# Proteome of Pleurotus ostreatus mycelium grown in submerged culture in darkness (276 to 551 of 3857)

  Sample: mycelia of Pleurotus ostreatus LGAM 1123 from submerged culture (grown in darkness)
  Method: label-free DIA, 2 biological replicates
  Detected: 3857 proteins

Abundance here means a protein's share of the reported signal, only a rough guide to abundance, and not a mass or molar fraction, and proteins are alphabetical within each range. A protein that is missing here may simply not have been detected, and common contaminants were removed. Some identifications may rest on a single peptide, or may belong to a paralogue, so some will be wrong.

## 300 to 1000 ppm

| gene | protein |
| --- | --- |
| ATP16 | ATP synthase subunit delta, mitochondrial |
| ATP3 | ATP synthase subunit gamma |
| ATP7 | ATP synthase subunit d, mitochondrial |
| CYT1 | Cytochrome c1, component of the mitochondrial respiratory chain |
| HCR1 | Eukaryotic translation initiation factor 3 subunit J |
| LACC3 | Multi-copper oxidase superfamily |
| NDUFA13 | NADH dehydrogenase [ubiquinone] 1 alpha subcomplex subunit 13 |
| NDUFS1 | NDUFS1 subunit, NADH-ubiquinone oxidoreductase 75kD |
| NDUFV2 | NDUFV2, NADH dehydrogenase 24 kd subunit |
| PLEOSDRAFT_1011921 | NAP-domain-containing protein |
| PLEOSDRAFT_1015291 | EKC/KEOPS complex subunit CGI121 |
| PLEOSDRAFT_1034680 | Glycoside hydrolase family 3 protein |
| PLEOSDRAFT_1034736 | PCI domain-containing protein |
| PLEOSDRAFT_1036072 | Sugar phosphate phosphatase |
| PLEOSDRAFT_1036478 | Imidazole glycerol phosphate synthase hisHF |
| PLEOSDRAFT_1036627 | Importin subunit alpha |
| PLEOSDRAFT_1036712 | CS domain-containing protein |
| PLEOSDRAFT_1037634 | Aspzincin_M35 domain-containing protein |
| PLEOSDRAFT_1039394 | RanBD1 domain-containing protein |
| PLEOSDRAFT_1046436 | Proline iminopeptidase |
| PLEOSDRAFT_1046785 | Homocitrate synthase |
| PLEOSDRAFT_1047743 | AB hydrolase-1 domain-containing protein |
| PLEOSDRAFT_1047848 | AB hydrolase-1 domain-containing protein |
| PLEOSDRAFT_1048391 | Non-specific serine/threonine protein kinase |
| PLEOSDRAFT_1049175 | Glycine--tRNA ligase |
| PLEOSDRAFT_1051406 | FAD-binding PCMH-type domain-containing protein |
| PLEOSDRAFT_1051916 | Aha1_N domain-containing protein |
| PLEOSDRAFT_1051920 | Septin-type G domain-containing protein |
| PLEOSDRAFT_1052108 | NAD binding dehydrogenase |
| PLEOSDRAFT_1052294 | Small COPII coat GTPase SAR1 |
| PLEOSDRAFT_1052612 | Proteasome subunit alpha type |
| PLEOSDRAFT_1052656 | Pyridoxal 5'-phosphate synthase (glutamine hydrolyzing) |
| PLEOSDRAFT_1052734 | Nuclear transport factor 2 |
| PLEOSDRAFT_1054560 | 60S ribosomal protein L21-A |
| PLEOSDRAFT_1054597 | Carbohydrate-binding module family 13 protein |
| PLEOSDRAFT_1054926 | Eukaryotic peptide chain release factor GTP-binding subunit |
| PLEOSDRAFT_1055810 | P-loop containing nucleoside triphosphate hydrolase protein |
| PLEOSDRAFT_1056178 | UTP--glucose-1-phosphate uridylyltransferase |
| PLEOSDRAFT_1056866 | Inositol-3-phosphate synthase |
| PLEOSDRAFT_1057207 | Chitin deacetylase |
| PLEOSDRAFT_1057376 | UBC core domain-containing protein |
| PLEOSDRAFT_1058013 | tRNA-binding domain-containing protein |
| PLEOSDRAFT_1058188 | DUF323 domain-containing protein |
| PLEOSDRAFT_1059065 | AMP-binding domain-containing protein |
| PLEOSDRAFT_1059166 | RRM domain-containing protein |
| PLEOSDRAFT_1059326 | N-acetyltransferase domain-containing protein |
| PLEOSDRAFT_1059989 | AAA domain-containing protein |
| PLEOSDRAFT_1060176 | Thioredoxin domain-containing protein |
| PLEOSDRAFT_1060462 | Protein kinase domain-containing protein |
| PLEOSDRAFT_1060503 | DUF2183 domain-containing protein |
| PLEOSDRAFT_1060760 | Jacalin-type lectin domain-containing protein |
| PLEOSDRAFT_1061019 | Acyl-CoA dehydrogenase NM domain-like protein |
| PLEOSDRAFT_1061134 | T-complex protein 1 subunit delta |
| PLEOSDRAFT_1061285 | H(+)-transporting two-sector ATPase |
| PLEOSDRAFT_1061445 | PKS_ER domain-containing protein |
| PLEOSDRAFT_1061805 | Lysine--tRNA ligase |
| PLEOSDRAFT_1062416 | 1,3-beta-glucanosyltransferase |
| PLEOSDRAFT_1062678 | Small GTPase Rac1 |
| PLEOSDRAFT_1063593 | RNA-binding domain-containing protein |
| PLEOSDRAFT_1063808 | S-(hydroxymethyl)glutathione dehydrogenase |
| PLEOSDRAFT_1063833 | UBA_e1_C domain-containing protein |
| PLEOSDRAFT_1063908 | Proteasome subunit beta |
| PLEOSDRAFT_1063949 | RNA-binding domain-containing protein |
| PLEOSDRAFT_1064180 | Iso_dh domain-containing protein |
| PLEOSDRAFT_1064455 | Cytochrome b5 heme-binding domain-containing protein |
| PLEOSDRAFT_1065325 | Fumarate reductase |
| PLEOSDRAFT_1066218 | Phytase-like domain-containing protein |
| PLEOSDRAFT_1066454 | GTP cyclohydrolase II |
| PLEOSDRAFT_1068209 | PNP_UDP_1 domain-containing protein |
| PLEOSDRAFT_1068943 | Mago nashi protein |
| PLEOSDRAFT_1069433 | Reverse transcriptase |
| PLEOSDRAFT_1071241 | Formate dehydrogenase |
| PLEOSDRAFT_1072122 | Proteasome subunit beta |
| PLEOSDRAFT_1073749 | Alpha N-terminal protein methyltransferase 1 |
| PLEOSDRAFT_1074654 | Branched-chain-amino-acid aminotransferase |
| PLEOSDRAFT_1074900 | Glycoside hydrolase family 3 protein |
| PLEOSDRAFT_1075570 | Protein kinase domain-containing protein |
| PLEOSDRAFT_1075581 | CYTOSOL_AP domain-containing protein |
| PLEOSDRAFT_1078511 | AB hydrolase-1 domain-containing protein |
| PLEOSDRAFT_1083621 | Proteasome subunit alpha type |
| PLEOSDRAFT_1087954 | GTP-binding protein ypt1 |
| PLEOSDRAFT_1088056 | Acetyl-CoA hydrolase |
| PLEOSDRAFT_1088295 | Aldo_ket_red domain-containing protein |
| PLEOSDRAFT_1088400 | Cytochrome b-c1 complex subunit Rieske, mitochondrial |
| PLEOSDRAFT_1088526 | Ribosomal protein L15 |
| PLEOSDRAFT_1088664 | Glycoside hydrolase family 5 protein |
| PLEOSDRAFT_1088739 | Peptidyl-prolyl cis-trans isomerase |
| PLEOSDRAFT_1088756 | T-complex protein 1 subunit gamma |
| PLEOSDRAFT_1088946 | Glucose-6-phosphate 1-dehydrogenase |
| PLEOSDRAFT_1089032 | Glyco_hydro_cc domain-containing protein |
| PLEOSDRAFT_1089553 | Protein kinase domain-containing protein |
| PLEOSDRAFT_1089691 | Aldo_ket_red domain-containing protein |
| PLEOSDRAFT_1090141 | Thioredoxin domain-containing protein |
| PLEOSDRAFT_1090244 | Protein-tyrosine-phosphatase |
| PLEOSDRAFT_1090291 | ACB domain-containing protein |
| PLEOSDRAFT_1090303 | TPR_REGION domain-containing protein |
| PLEOSDRAFT_1090538 | ATP synthase subunit g, mitochondrial |
| PLEOSDRAFT_1090652 | Malate dehydrogenase |
| PLEOSDRAFT_1090672 | Glyceraldehyde-3-phosphate dehydrogenase |
| PLEOSDRAFT_1090676 | RRM domain-containing protein |
| PLEOSDRAFT_1090764 | Copper radical oxidase |
| PLEOSDRAFT_1091241 | Carboxylic ester hydrolase |
| PLEOSDRAFT_1091253 | Phosphotransferase |
| PLEOSDRAFT_1091279 | Phospholipase A-2-activating protein |
| PLEOSDRAFT_1091586 | PABS domain-containing protein |
| PLEOSDRAFT_1091798 | WD_REPEATS_REGION domain-containing protein |
| PLEOSDRAFT_1091817 | Oxidored_FMN domain-containing protein |
| PLEOSDRAFT_1092199 | Prohibitin |
| PLEOSDRAFT_1092207 | Saccharopine dehydrogenase |
| PLEOSDRAFT_1092280 | Aspartate--tRNA ligase |
| PLEOSDRAFT_1092332 | Phosphoacetylglucosamine mutase |
| PLEOSDRAFT_1092461 | UDP-N-acetylglucosamine pyrophosphorylase |
| PLEOSDRAFT_1092991 | ClpP/crotonase |
| PLEOSDRAFT_1093024 | Beta-glucosidase |
| PLEOSDRAFT_1093093 | PKS_ER domain-containing protein |
| PLEOSDRAFT_1093452 | Ras-domain-containing protein |
| PLEOSDRAFT_1094905 | Proline--tRNA ligase |
| PLEOSDRAFT_1095098 | Mitochondrial import receptor subunit tom70 |
| PLEOSDRAFT_1095628 | Eukaryotic translation initiation factor 2A |
| PLEOSDRAFT_1095962 | Succinate--CoA ligase |
| PLEOSDRAFT_1096217 | Glycosyltransferase family 8 protein |
| PLEOSDRAFT_1096284 | TauD domain-containing protein |
| PLEOSDRAFT_1096542 | Proteasome subunit alpha type |
| PLEOSDRAFT_1097750 | Signal sequence receptor subunit alpha |
| PLEOSDRAFT_1097781 | SCP2 domain-containing protein |
| PLEOSDRAFT_1098183 | Profilin |
| PLEOSDRAFT_1098437 | Uricase |
| PLEOSDRAFT_1099139 | UBC core domain-containing protein |
| PLEOSDRAFT_1099644 | Mitochondrial protein import protein MAS5 |
| PLEOSDRAFT_1099689 | Translation machinery associated TMA7 |
| PLEOSDRAFT_1101897 | AB hydrolase-1 domain-containing protein |
| PLEOSDRAFT_1102145 | DUF953 domain-containing protein |
| PLEOSDRAFT_1102433 | Non-specific serine/threonine protein kinase |
| PLEOSDRAFT_1102839 | Acyl-CoA oxidase |
| PLEOSDRAFT_1103244 | Aminotran_1_2 domain-containing protein |
| PLEOSDRAFT_1105254 | Glutathione S-transferase |
| PLEOSDRAFT_1110569 | Proteasome subunit beta |
| PLEOSDRAFT_1110690 | Uridylate kinase |
| PLEOSDRAFT_1111272 | Small nuclear ribonucleoprotein E |
| PLEOSDRAFT_1111900 | Abhydrolase_4 domain-containing protein |
| PLEOSDRAFT_1111906 | Alpha/beta-hydrolase |
| PLEOSDRAFT_1112309 | N-acetylated-alpha-linked acidic dipeptidase 2 |
| PLEOSDRAFT_1112326 | GCV_T_C domain-containing protein |
| PLEOSDRAFT_1112600 | Minor extracellular protease vpr |
| PLEOSDRAFT_1113039 | Terpenoid synthase |
| PLEOSDRAFT_1113268 | Actin filament-coating protein tropomyosin |
| PLEOSDRAFT_1113512 | Hsp90 chaperone protein kinase-targeting subunit |
| PLEOSDRAFT_1113751 | G-alpha-domain-containing protein |
| PLEOSDRAFT_1113999 | Transket_pyr domain-containing protein |
| PLEOSDRAFT_1114476 | AAA domain-containing protein |
| PLEOSDRAFT_1114570 | DAO domain-containing protein |
| PLEOSDRAFT_156657 | DJ-1_PfpI domain-containing protein |
| PLEOSDRAFT_159983 | NAD-binding protein |
| PLEOSDRAFT_172910 | Utp12 domain-containing protein |
| PLEOSDRAFT_174057 | Importin N-terminal domain-containing protein |
| PLEOSDRAFT_174572 | THUMP domain-containing protein |
| PLEOSDRAFT_185857 | Proteasome subunit alpha type |
| PLEOSDRAFT_21428 | TauD domain-containing protein |
| PLEOSDRAFT_22569 | Peptide hydrolase |
| PLEOSDRAFT_33075 | Fatty acid synthase subunit alpha |
| PLEOSDRAFT_39521 | PHB domain-containing protein |
| PLEOSDRAFT_41213 | MaoC-like domain-containing protein |
| PLEOSDRAFT_41613 | Glycoside hydrolase family 3 protein |
| PLEOSDRAFT_41725 | 6-phosphogluconate dehydrogenase, decarboxylating |
| PLEOSDRAFT_45869 | 60S ribosomal protein L44 |
| PLEOSDRAFT_49217 | Dynein heavy chain, cytoplasmic |
| PLEOSDRAFT_50760 | Ubiquitin-like modifier HUB1 |
| PLEOSDRAFT_51369 | GFO_IDH_MocA domain-containing protein |
| PLEOSDRAFT_52426 | Tyrosine--tRNA ligase |
| PRT1 | Eukaryotic translation initiation factor 3 subunit B |
| SDH1 | Succinate dehydrogenase [ubiquinone] flavoprotein subunit, mitochondrial |

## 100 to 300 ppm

| gene | protein |
| --- | --- |
| HIT1 | HIT domain protein |
| NIP1 | Eukaryotic translation initiation factor 3 subunit C |
| PLEOSDRAFT_1032700 | Threonine--tRNA ligase |
| PLEOSDRAFT_1034058 | Dolichol-phosphate mannosyltransferase subunit 1 |
| PLEOSDRAFT_1035349 | Serine/threonine-protein phosphatase |
| PLEOSDRAFT_1037028 | NAD_binding_2 domain-containing protein |
| PLEOSDRAFT_1039202 | Mitochondrial genome maintenance protein MGM101 |
| PLEOSDRAFT_1039228 | Pyruvate dehydrogenase E1 component subunit beta |
| PLEOSDRAFT_1039242 | Proteasome subunit alpha type |
| PLEOSDRAFT_1040078 | Small nuclear ribonucleoprotein G |
| PLEOSDRAFT_1040614 | MIF4G domain-containing protein |
| PLEOSDRAFT_1040766 | Enoyl-CoA hydratase |
| PLEOSDRAFT_1041373 | Small nuclear ribonucleoprotein Sm D3 |
| PLEOSDRAFT_1042539 | Pkinase-domain-containing protein |
| PLEOSDRAFT_1044936 | Prohibitin |
| PLEOSDRAFT_1046650 | Obg-like ATPase 1 |
| PLEOSDRAFT_1049195 | Actin-like ATPase domain-containing protein |
| PLEOSDRAFT_1053128 | WW domain-containing protein |
| PLEOSDRAFT_1053292 | Dihydrolipoyllysine-residue succinyltransferase |
| PLEOSDRAFT_1053406 | Small nuclear ribonucleoprotein Sm D1 |
| PLEOSDRAFT_1054742 | RNA-binding domain-containing protein |
| PLEOSDRAFT_1056370 | FCP1 homology domain-containing protein |
| PLEOSDRAFT_1057641 | NADPH--cytochrome P450 reductase |
| PLEOSDRAFT_1059568 | Protein kinase domain-containing protein |
| PLEOSDRAFT_1060380 | Alginate_lyase domain-containing protein |
| PLEOSDRAFT_1061186 | Aminopeptidase |
| PLEOSDRAFT_1061253 | Aldo_ket_red domain-containing protein |
| PLEOSDRAFT_1061512 | eRF1_1 domain-containing protein |
| PLEOSDRAFT_1061613 | Cerato-platanin |
| PLEOSDRAFT_1062334 | Thioredoxin reductase |
| PLEOSDRAFT_1062349 | Shwachman-Bodian-diamond syndrome protein |
| PLEOSDRAFT_1062486 | Phospho-2-dehydro-3-deoxyheptonate aldolase |
| PLEOSDRAFT_1063573 | Proteasome subunit alpha type |
| PLEOSDRAFT_1064317 | Prefoldin beta-like protein |
| PLEOSDRAFT_1065698 | Neutral ceramidase |
| PLEOSDRAFT_1066595 | Transaldolase |
| PLEOSDRAFT_1066660 | SET domain-containing protein |
| PLEOSDRAFT_1067213 | Methyltransf_25 domain-containing protein |
| PLEOSDRAFT_1069132 | Proteasome subunit beta |
| PLEOSDRAFT_1070265 | Eukaryotic translation initiation factor 4E class I |
| PLEOSDRAFT_1071633 | Hydroxymethylglutaryl-CoA synthase |
| PLEOSDRAFT_1071767 | Alanine--glyoxylate transaminase |
| PLEOSDRAFT_1075764 | RRM domain-containing protein |
| PLEOSDRAFT_1076198 | Tubulin alpha chain |
| PLEOSDRAFT_1077302 | Aldo_ket_red domain-containing protein |
| PLEOSDRAFT_1077982 | Oxoglutarate dehydrogenase (succinyl-transferring) |
| PLEOSDRAFT_1078203 | Ribosomal protein L6 |
| PLEOSDRAFT_1078690 | Eukaryotic translation initiation factor 4C |
| PLEOSDRAFT_1079845 | ENTH domain-containing protein |
| PLEOSDRAFT_1087624 | M20_dimer domain-containing protein |
| PLEOSDRAFT_1088007 | Ras-related protein Rab-11A |
| PLEOSDRAFT_1088443 | Septin-type G domain-containing protein |
| PLEOSDRAFT_1088461 | Small nuclear ribonucleoprotein Sm D2 |
| PLEOSDRAFT_1088718 | WD_REPEATS_REGION domain-containing protein |
| PLEOSDRAFT_1088731 | ATP synthase subunit e, mitochondrial |
| PLEOSDRAFT_1089042 | Uracil phosphoribosyltransferase |
| PLEOSDRAFT_1089099 | Glutamine synthetase |
| PLEOSDRAFT_1089359 | Organic hydroperoxide resistance protein |
| PLEOSDRAFT_1090207 | Mitochondrial import receptor subunit tom22 |
| PLEOSDRAFT_1091549 | AMP-binding domain-containing protein |
| PLEOSDRAFT_1091819 | Mitochondrial glyco protein |
| PLEOSDRAFT_1092225 | FAD-binding PCMH-type domain-containing protein |
| PLEOSDRAFT_1092267 | Elongation factor Tu |
| PLEOSDRAFT_1094009 | Beta-hexosaminidase |
| PLEOSDRAFT_1094816 | Vacuolar ATP synthase subunit E |
| PLEOSDRAFT_1094819 | EHN domain-containing protein |
| PLEOSDRAFT_1097844 | Carbohydrate-binding module family 13 protein |
| PLEOSDRAFT_1101117 | DUF432 domain-containing protein |
| PLEOSDRAFT_1101706 | Glycine cleavage system H protein |
| PLEOSDRAFT_1102061 | Aldo_ket_red domain-containing protein |
| PLEOSDRAFT_1102622 | GPI anchored protein |
| PLEOSDRAFT_1102759 | CCT-beta |
| PLEOSDRAFT_1105321 | Actin binding protein |
| PLEOSDRAFT_1105372 | CAP-Gly domain-containing protein |
| PLEOSDRAFT_1108938 | HMG box domain-containing protein |
| PLEOSDRAFT_1109120 | Thioredoxin domain-containing protein |
| PLEOSDRAFT_1110233 | Phosphoglycerate mutase-like protein |
| PLEOSDRAFT_1110948 | Plasma membrane ATPase |
| PLEOSDRAFT_1111081 | DUF2235 domain-containing protein |
| PLEOSDRAFT_1111461 | Acyl carrier protein |
| PLEOSDRAFT_1111477 | HABP4_PAI-RBP1 domain-containing protein |
| PLEOSDRAFT_1111510 | Glucose-6-phosphate 1-epimerase |
| PLEOSDRAFT_1112295 | ATP-dependent RNA helicase FAL1 |
| PLEOSDRAFT_1113460 | ENTH domain-containing protein |
| PLEOSDRAFT_1114190 | Protein-synthesizing GTPase |
| PLEOSDRAFT_1114383 | Plug_translocon domain-containing protein |
| PLEOSDRAFT_152448 | Aldo_ket_red domain-containing protein |
| PLEOSDRAFT_160461 | Mitochondrial intermediate peptidase |
| PLEOSDRAFT_172497 | Ubiquitinyl hydrolase 1 |
| PLEOSDRAFT_172505 | Skin secretory protein xP2-like |
| PLEOSDRAFT_173733 | Transcription factor |
| PLEOSDRAFT_175915 | Alpha/beta-hydrolase |
| PLEOSDRAFT_37280 | Leucine--tRNA ligase |
| PLEOSDRAFT_40162 | Peptidylprolyl isomerase |
| PLEOSDRAFT_46396 | Peptide-methionine (S)-S-oxide reductase |
| PLEOSDRAFT_50782 | Glutaryl-CoA dehydrogenase |
| PLEOSDRAFT_51540 | Biotin carboxylase |
| PLEOSDRAFT_61366 | CRAL-TRIO domain-containing protein |
| PLEOSDRAFT_61651 | Actin-related protein 2/3 complex subunit 4 |
| PLEOSDRAFT_62289 | Dihydrolipoyl dehydrogenase |
| PLEOSDRAFT_62304 | Protein transport protein SEC31 |
| PLEOSDRAFT_62446 | L-lactate dehydrogenase |
| PLEOSDRAFT_9827 | YjgF-like protein |
| QCR2 | QCR2, subunit of the ubiquinol cytochrome-c reductase complex |
| SDH2 | Succinate dehydrogenase [ubiquinone] iron-sulfur subunit, mitochondrial |